# MFDX2 (Adrenodoxin-like protein 2, mitochondrial) in Arabidopsis thaliana

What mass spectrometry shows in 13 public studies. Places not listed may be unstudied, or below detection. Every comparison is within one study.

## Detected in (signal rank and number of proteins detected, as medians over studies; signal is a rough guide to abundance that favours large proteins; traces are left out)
- seed [no. 2300 of 7800 (1 study)]
- seedling [no. 2600 of 5600 (4 studies, 1200 to 4100)]
- root [no. 3300 of 7300 (2 studies, 2100 to 4500)]
- cultured cells [no. 2800 of 5100 (2 studies, 1800 to 3700)]
- whole plant [no. 4800 of 7700 (2 studies, 3400 to 6200)]

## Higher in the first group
- 8-day-old dark-grown seedlings of Arabidopsis thaliana | lon1-1 mutant vs wild type Col-0 | 1.7x (n=3)

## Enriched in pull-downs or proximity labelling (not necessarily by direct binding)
- streptavidin pull-downs of mitochondria from Arabidopsis thaliana root cell cultures | MTF BirA mitochondrial pull-down vs wild-type control pull-down | 3.3x (n=3)
- mRACE affinity purifications from Arabidopsis thaliana root cultures | mRACE pull-down of MTF-labelled mitochondria vs wild-type negative control, root cultures | 4.9x (n=3)